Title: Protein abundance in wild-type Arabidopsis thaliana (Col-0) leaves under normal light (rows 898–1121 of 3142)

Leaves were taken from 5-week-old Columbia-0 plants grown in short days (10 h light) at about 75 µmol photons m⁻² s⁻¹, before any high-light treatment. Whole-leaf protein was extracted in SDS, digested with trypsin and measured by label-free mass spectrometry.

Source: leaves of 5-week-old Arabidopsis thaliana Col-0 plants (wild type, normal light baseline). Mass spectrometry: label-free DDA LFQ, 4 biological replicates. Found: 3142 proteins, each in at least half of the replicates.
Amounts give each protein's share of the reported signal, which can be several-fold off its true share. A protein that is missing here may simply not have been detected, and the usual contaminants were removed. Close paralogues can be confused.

Rank	Symbol	Accession	Name	Abundance (ppm)
898	At5g08530	Q9FNN5	NADH dehydrogenase [ubiquinone] flavoprotein 1, mitochondrial	91
899	RPS9	Q9XJ27	Small ribosomal subunit protein uS9c	91
900	TUBB6	P29514	Tubulin beta-6 chain	91
901	ndhI	P56755	NAD(P)H-quinone oxidoreductase subunit I, chloroplastic	91
902	CRT2	Q38858	Calreticulin-2	90
903	At5g26710	O82462	Glutamate--tRNA ligase, cytoplasmic	90
904	AT3G61820	AT3G61820		90
905	CPFTSY	O80842	Cell division protein FtsY homolog, chloroplastic	90
906	EIF4A3	Q94A52	Eukaryotic initiation factor 4A-III homolog	90
907	At3g23600	AT3G23600	Dienelactone hydrolase domain-containing protein	90
908	CARA	Q9LVW7	Carbamoyl phosphate synthase small chain, chloroplastic	90
909	KIN14A	Q9LX99	Kinesin-like protein KIN-14A	89
910	MES2	O80476	Methylesterase 2	89
911	FTRC	Q9SJ89	Ferredoxin-thioredoxin reductase catalytic chain, chloroplastic	89
912	SPDSYN1	Q9ZUB3	Spermidine synthase 1	88
913	At5g02160	AT5G02160	(thale cress) hypothetical protein	88
914	AIP1-2	Q9LV35	Actin-interacting protein 1-2	88
915	PPI1	O23144	Proton pump-interactor 1	88
916	UVR8	Q9FN03	Ultraviolet-B receptor UVR8	88
917	PIP1.4	Q39196	Probable aquaporin PIP1-4	87
918	At1g12800	AT1G12800	Uncharacterized protein At1g12800	87
919	At1g77550	AT1G77550	At1g77550	87
920	At1g75040	P28493	Pathogenesis-related protein 5	86
921	FLA13	Q9FFH6	Fasciclin-like arabinogalactan protein 13	86
922	RPS28C	P34789	Small ribosomal subunit protein eS28x	86
923	At5g47840	Q9FIJ7	Adenylate kinase 2, chloroplastic	86
924	P67	Q8GWE0	Pentatricopeptide repeat-containing protein At4g16390, chloroplastic	86
925	At2g22230	AT2G22230	3-hydroxyacyl-[acyl-carrier-protein] dehydratase	86
926	MORF9	Q9LPZ1	Multiple organellar RNA editing factor 9, chloroplastic	86
927	HXK1	Q42525	Hexokinase-1	86
928	At4g17560	Q8W463	Large ribosomal subunit protein bL19cz	86
929	RPS10	Q9LK61	Small ribosomal subunit protein uS10c	85
930	CHUP1	Q9LI74	Protein CHUP1, chloroplastic	85
931	HCF101	Q6STH5	Fe-S cluster assembly factor HCF101, chloroplastic	85
932	CCOAOMT1	O49499	Caffeoyl-CoA O-methyltransferase 1	85
933	CBR2	P83291	NADH-cytochrome b5 reductase-like protein	85
934	DHS1	P29976	Phospho-2-dehydro-3-deoxyheptonate aldolase 1, chloroplastic	85
935	TIL	Q9FGT8	Temperature-induced lipocalin-1	85
936	MSD1	O81235	Superoxide dismutase [Mn] 1, mitochondrial	84
937	BGAL1	Q9SCW1	Beta-galactosidase 1	84
938	PAP26	Q949Y3	Bifunctional purple acid phosphatase 26	84
939	GRXC2	Q9FNE2	Glutaredoxin-C2	84
940	KAB1	O23016	Probable voltage-gated potassium channel subunit beta	83
941	RPT3	Q9SEI4	26S proteasome regulatory subunit 6B homolog	83
942	CURT1C	Q9M812	Protein CURVATURE THYLAKOID 1C, chloroplastic	83
943	RCCR	Q8LDU4	Red chlorophyll catabolite reductase, chloroplastic	83
944	GSTU5	P46421	Glutathione S-transferase U5	83
945	RPS7B	Q9M885	Small ribosomal subunit protein eS7y	83
946	ABCE2	Q8LPJ4	ABC transporter E family member 2	82
947	OTC	O50039	Ornithine transcarbamylase, chloroplastic	82
948	BSL1	Q8L7U5	Serine/threonine-protein phosphatase BSL1	82
949	At5g45170	AT5G45170	Haloacid dehalogenase-like hydrolase (HAD) superfamily protein	82
950	AKHSDH1	Q9SA18	Bifunctional aspartokinase/homoserine dehydrogenase 1, chloroplastic	82
951	ACCT2	Q8S4Y1	Acetyl-CoA acetyltransferase 2	82
952	SPS1	Q94BT0	Sucrose-phosphate synthase 1	81
953	ndhA	Q37165	NAD(P)H-quinone oxidoreductase subunit 1, chloroplastic	81
954	YMF19	P93303	ATP synthase protein YMF19	81
955	At3g52300	Q9FT52	ATP synthase subunit d, mitochondrial	81
956	At5g06060	Q9LHT0	Tropinone reductase homolog At5g06060	81
957	TIC22	Q9SZB2	Protein TIC 22, chloroplastic	81
958	At2g24420	AT2G24420	AT2G24420 protein	81
959	STR11	Q0WWT7	Rhodanese-like domain-containing protein 11, chloroplastic	81
960	ECH	Q8LEK2	Golgi apparatus membrane protein-like protein ECHIDNA	81
961	PBG1	Q7DLR9	Proteasome subunit beta type-4	81
962	BTF3	Q9SMW7	Basic transcription factor 3	81
963	At4g09040	AT4G09040	Uncharacterized protein AT4g09040	80
964	PCMP-H32	Q9LW63	Putative pentatricopeptide repeat-containing protein At3g23330	80
965	ASPG1	Q9LS40	Protein ASPARTIC PROTEASE IN GUARD CELL 1	80
966	At4g28440	O49453	Uncharacterized protein At4g28440	80
967	TIF3H1	Q9C5Z2	Eukaryotic translation initiation factor 3 subunit H	80
968	TIF3E1	Q9C5Z3	Eukaryotic translation initiation factor 3 subunit E	80
969	PPD5	P82715	PsbP domain-containing protein 5, chloroplastic	80
970	NAD7	P93306	NADH dehydrogenase [ubiquinone] iron-sulfur protein 2	79
971	ACLB-1	Q9C522	ATP-citrate synthase beta chain protein 1	79
972	LACS9	Q9CAP8	Long chain acyl-CoA synthetase 9, chloroplastic	79
973	PGD1	Q9SH69	6-phosphogluconate dehydrogenase, decarboxylating 1, chloroplastic	79
974	PUMP1	O81845	Mitochondrial uncoupling protein 1	79
975	SAM2	P17562	S-adenosylmethionine synthase 2	79
976	CYP26-2	F4HTT6	Peptidyl-prolyl cis-trans isomerase CYP26-2, chloroplastic	79
977	CHLI2	Q5XF33	Magnesium-chelatase subunit ChlI-2, chloroplastic	78
978	PSAT2	Q9SHP0	Phosphoserine aminotransferase 2, chloroplastic	78
979	NMT3	Q9C6B9	Phosphoethanolamine N-methyltransferase 3	78
980	PAT1	Q02166	Anthranilate phosphoribosyltransferase, chloroplastic	78
981	SCY1	Q38885	Preprotein translocase subunit SCY1, chloroplastic	78
982	RPS6	Q8VY91	Small ribosomal subunit protein bS6c	77
983	FLA9	Q9ZWA8	Fasciclin-like arabinogalactan protein 9	77
984	RPL10A	Q93VT9	Large ribosomal subunit protein uL16z	77
985	SDH1-1	O82663	Succinate dehydrogenase [ubiquinone] flavoprotein subunit 1, mitochondrial	77
986	ycf4	P56788	Photosystem I assembly protein Ycf4	77
987	ARGAH2	Q9ZPF5	Arginase 2, chloroplastic/mitochondrial	77
988	EDD1	Q8L785	Glycine--tRNA ligase, chloroplastic/mitochondrial 2	77
989	RBP45B	Q9SAB3	Polyadenylate-binding protein RBP45B	76
990	AAE7	Q8VZF1	Acetate/butyrate--CoA ligase AAE7, peroxisomal	76
991	TIF4A-2	P41377	Eukaryotic initiation factor 4A-2	76
992	TGD2	Q9LTR2	Protein TRIGALACTOSYLDIACYLGLYCEROL 2, chloroplastic	76
993	EMB2761	F4IFC5	Threonine--tRNA ligase, chloroplastic/mitochondrial 2	76
994	PDF1B	Q9FUZ2	Peptide deformylase 1B, chloroplastic/mitochondrial	76
995	DAAT	Q8L493	D-amino-acid transaminase, chloroplastic	76
996	EMB3004	Q9SQT8	Bifunctional 3-dehydroquinate dehydratase/shikimate dehydrogenase, chloroplastic	76
997	ACO4	Q06588	1-aminocyclopropane-1-carboxylate oxidase 4	76
998	At4g13200	Q8LDV3	Uncharacterized protein At4g13200, chloroplastic	75
999	RPP2B	Q9SLF7	Large ribosomal subunit protein P2y	75
1000	At1g73110	AT1G73110	Ribulose bisphosphate carboxylase/oxygenase activase, chloroplastic	75
1001	At2g45990	AT2G45990	Ribosomal RNA small subunit methyltransferase G	75
1002	AT2G37970	AT2G37970		75
1003	TOC33	O23680	Translocase of chloroplast 33, chloroplastic	75
1004	At5g02940	Q8VZM7	Putative ion channel POLLUX-like 1	74
1005	BCAT4	Q9LE06	Methionine aminotransferase BCAT4	74
1006	OMT1	Q9FK25	Flavone 3'-O-methyltransferase 1	74
1007	RPL8A	P46286	Large ribosomal subunit protein uL2z	74
1008	At4g25900	AT4G25900	glucose-6-phosphate 1-epimerase	74
1009	GATA	Q9LI77	Glutamyl-tRNA(Gln) amidotransferase subunit A, chloroplastic/mitochondrial	74
1010	GC1	Q9SJU9	Epimerase family protein SDR39U1 homolog, chloroplastic	74
1011	At2g25970	AT2G25970	K Homology domain-containing protein	73
1012	RPS30A	P49689	Small ribosomal subunit protein eS30z/eS30y/eS30x	73
1013	ALDH6B2	Q0WM29	Methylmalonate-semialdehyde dehydrogenase [acylating], mitochondrial	73
1014	ASD1	Q9SG80	Alpha-L-arabinofuranosidase 1	73
1015	At2g21160	P45434	Translocon-associated protein subunit alpha	73
1016	UPP	Q9M336	Uracil phosphoribosyltransferase, chloroplastic	73
1017	TSN2	Q9FLT0	Ribonuclease TUDOR 2	73
1018	CLPC2	Q9SXJ7	Chaperone protein ClpC2, chloroplastic	73
1019	UGT88A1	Q9LK73	UDP-glycosyltransferase 88A1	73
1020	ABCI6	Q9CAF5	ABC transporter I family member 6, chloroplastic	73
1021	RHD3	P93042	Protein ROOT HAIR DEFECTIVE 3	73
1022	At1g08110	Q8H0V3	Lactoylglutathione lyase	72
1023	CuAOalpha2	F4IAX0	Amine oxidase [copper-containing] alpha 2, peroxisomal	72
1024	CYP20-1	Q9SP02	Peptidyl-prolyl cis-trans isomerase CYP20-1	72
1025	NOP5-2	Q9MAB3	Probable nucleolar protein 5-2	72
1026	TIC214	P56785	Protein TIC 214	72
1027	TIF3I1	Q38884	Eukaryotic translation initiation factor 3 subunit I	72
1028	DJ1A	Q9FPF0	Protein DJ-1 homolog A	72
1029	OVA2	Q8RXK8	Isoleucine--tRNA ligase, chloroplastic/mitochondrial	72
1030	PER34	Q9SMU8	Peroxidase 34	72
1031	PMD2	Q9SHJ6	Peroxisomal and mitochondrial division factor 2	72
1032	AT1G03230	AT1G03230		72
1033	EMB2247	F4KE63	Valine--tRNA ligase, chloroplastic/mitochondrial 2	72
1034	AT3G28300	AT3G28300		72
1035	ENODL15	Q9SZ51	Early nodulin-like protein 15	72
1036	FKBP18	Q9LM71	Peptidyl-prolyl cis-trans isomerase FKBP18, chloroplastic	72
1037	ADF3	Q9ZSK4	Actin-depolymerizing factor 3	72
1038	APXS	Q42592	L-ascorbate peroxidase S, chloroplastic/mitochondrial	72
1039	FQR1	Q9LSQ5	NAD(P)H dehydrogenase (quinone) FQR1	71
1040	At5g16400	Q9XFH9	Thioredoxin F2, chloroplastic	71
1041	RPS24B	Q8LC83	Small ribosomal subunit protein eS24y	71
1042	PFP-ALPHA1	Q9SYP2	Pyrophosphate--fructose 6-phosphate 1-phosphotransferase subunit alpha 1	71
1043	SFR2	Q93Y07	Galactolipid galactosyltransferase SFR2, chloroplastic	71
1044	FAX2	Q94A32	Protein FATTY ACID EXPORT 2, chloroplastic	71
1045	CYTB5-D	Q9ZWT2	Cytochrome B5 isoform D	71
1046	GSL-OH	Q9SKK4	Probable 2-oxoacid dependent dioxygenase	71
1047	VTC4	Q9M8S8	Inositol-phosphate phosphatase	71
1048	ABCI8	Q9ZS97	Iron-sulfur cluster assembly SufBD family protein ABCI8, chloroplastic	70
1049	At1g76010	AT1G76010	Uncharacterized protein At1g76010	70
1050	CYTB5-E	Q42342	Cytochrome b5 isoform E	70
1051	At3g12800	Q9LTV6	Peroxisomal 2,4-dienoyl-CoA reductase [(3E)-enoyl-CoA-producing]	70
1052	At1g72550	Q9SGE9	Phenylalanine--tRNA ligase beta subunit, cytoplasmic	70
1053	LKR/SDH	Q9SMZ4	Alpha-aminoadipic semialdehyde synthase	70
1054	CHL	Q9STS7	Chloroplastic lipocalin	70
1055	AT1G03220	AT1G03220		70
1056	AHA2	P19456	ATPase 2, plasma membrane-type	70
1057	At5g38520	AT5G38520	AB hydrolase-1 domain-containing protein	70
1058	GSTL2	Q9M2W2	Glutathione S-transferase L2, chloroplastic	69
1059	ndhK	P56756	NAD(P)H-quinone oxidoreductase subunit K, chloroplastic	69
1060	DJ1B	Q9MAH3	Protein DJ-1 homolog B	69
1061	MRF3	Q8W4Q4	MA3 DOMAIN-CONTAINING TRANSLATION REGULATORY FACTOR 3	69
1062	At3g62530	AT3G62530	Uncharacterized protein At3g62530	69
1063	CLPR1	Q9XJ35	ATP-dependent Clp protease proteolytic subunit-related protein 1, chloroplastic	69
1064	OXP1	Q9FIZ7	5-oxoprolinase 1	69
1065	CLPP3	Q9SXJ6	ATP-dependent Clp protease proteolytic subunit 3, chloroplastic	69
1066	At2g21250	AT2G21250	NAD(P)-linked oxidoreductase superfamily protein	69
1067	At5g39410	Q8LGI2	Probable mitochondrial saccharopine dehydrogenase-like oxidoreductase At5g39410	69
1068	PPC1	Q9MAH0	Phosphoenolpyruvate carboxylase 1	69
1069	RPL7AA	P49692	Large ribosomal subunit protein eL8z	69
1070	AGAL3	Q8VXZ7	Alpha-galactosidase 3	68
1071	NHL3	Q9FNH6	NDR1/HIN1-like protein 3	68
1072	TUBB7	P29515	Tubulin beta-7 chain	68
1073	SBP1	O23264	Selenium-binding protein 1	68
1074	GSTU17	Q9FUS8	Glutathione S-transferase U17	68
1075	JAR1	Q9SKE2	Jasmonoyl--L-amino acid synthetase JAR1	68
1076	ABCI7	Q9LQK7	Protein ABCI7, chloroplastic	68
1077	KCR1	Q8L9C4	Very-long-chain 3-oxoacyl-CoA reductase 1	68
1078	RPL32A	P49211	Large ribosomal subunit protein eL32z	68
1079	At5g08300	P68209	Succinate--CoA ligase [ADP-forming] subunit alpha-1, mitochondrial	68
1080	At1g14930	AT1G14930	(thale cress) hypothetical protein	67
1081	HISN1B	Q8GSJ1	ATP phosphoribosyltransferase 2, chloroplastic	67
1082	PGD3	Q9FFR3	6-phosphogluconate dehydrogenase, decarboxylating 3, chloroplastic	67
1083	CJD1	Q93WG3	Protein CHLOROPLAST J-LIKE DOMAIN 1, chloroplastic	67
1084	NRS/ER	Q9LQ04	Bifunctional dTDP-4-dehydrorhamnose 3,5-epimerase/dTDP-4-dehydrorhamnose reductase	67
1085	At2g30620	P26569	Histone H1.2	67
1086	TOM2AH2	Q93XY5	Tetraspanin-18	67
1087	RPS3B	Q9M339	Small ribosomal subunit protein uS3y	66
1088	At4g39970	Q680K2	Haloacid dehalogenase-like hydrolase domain-containing protein At4g39970	66
1089	OVA3	Q9FEA2	Glutamate--tRNA ligase, chloroplastic/mitochondrial	66
1090	GLX2-2	O24496	Hydroxyacylglutathione hydrolase cytoplasmic	66
1091	At1g21680	AT1G21680	DPP6 N-terminal domain-like protein	66
1092	At4g30010	AT4G30010	AT4g30010/F6G3_40	66
1093	FTSZ2-2	Q9LXJ0	Cell division protein FtsZ homolog 2-2, chloroplastic	66
1094	PSAT1	Q96255	Phosphoserine aminotransferase 1, chloroplastic	66
1095	At3g56460	AT3G56460	Enoyl reductase (ER) domain-containing protein	66
1096	HSP90-6	F4JFN3	Heat shock protein 90-6, mitochondrial	66
1097	PAP9	Q9M2P7	Probable plastid-lipid-associated protein 9, chloroplastic	65
1098	IMDH1	Q9FMT1	3-isopropylmalate dehydrogenase 1, chloroplastic	65
1099	GAL1	Q9SEE5	Galactokinase	65
1100	At1g16350	Q9SA34	Inosine-5'-monophosphate dehydrogenase 2	65
1101	CBF5	Q9LD90	H/ACA ribonucleoprotein complex subunit 4	65
1102	PPT1	Q8RXN3	Phosphoenolpyruvate/phosphate translocator 1, chloroplastic	65
1103	ATHX	Q8LD49	Thioredoxin X, chloroplastic	65
1104	CCB1	Q9LSE4	Protein COFACTOR ASSEMBLY OF COMPLEX C SUBUNIT B CCB1, chloroplastic	65
1105	RABF1	Q9CB01	Ras-related protein RABF1	64
1106	CSY4	P20115	Citrate synthase 4, mitochondrial	64
1107	At2g39080	AT2G39080	Uncharacterized protein At2g39080	64
1108	At5g53140	Q94AT1	Probable protein phosphatase 2C 76	64
1109	TPC1	Q94KI8	Two pore calcium channel protein 1	64
1110	RPS16C/RPS16B	Q42340	Small ribosomal subunit protein uS9x	64
1111	At5g43830	AT5G43830	DUF3700 domain-containing protein	64
1112	At5g47030	Q96252	ATP synthase subunit delta', mitochondrial	64
1113	At3g17020	AT3G17020	AT3g17020/K14A17_14	64
1114	At1g41830	AT1G41830	AT1G41830 protein	64
1115	KIN2	P31169	Stress-induced protein KIN2	64
1116	At2g34250	AT2G34250	AT2G34250 protein	64
1117	At1g42960	AT1G42960	Inner membrane localized protein	64
1118	RPN1A	Q9SIV2	26S proteasome non-ATPase regulatory subunit 2 homolog A	64
1119	At3g52990	AT3G52990	Pyruvate kinase	64
1120	RPN6	Q9LP45	26S proteasome non-ATPase regulatory subunit 11 homolog	64
1121	PTAC5	A1A6M1	Protein disulfide isomerase pTAC5, chloroplastic	64